OsJ_19548 – GB1/RHD3-type G domain-containing protein, Oryza sativa

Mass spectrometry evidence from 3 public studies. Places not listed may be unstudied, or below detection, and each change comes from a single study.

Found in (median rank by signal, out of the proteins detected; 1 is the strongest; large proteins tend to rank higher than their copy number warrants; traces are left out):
- cultured cells  #1000 of 1900 (1 study)
- seed  #2600 of 6000 (1 study)
- leaf  #3500 of 7700 (2 studies, 2300 to 4800)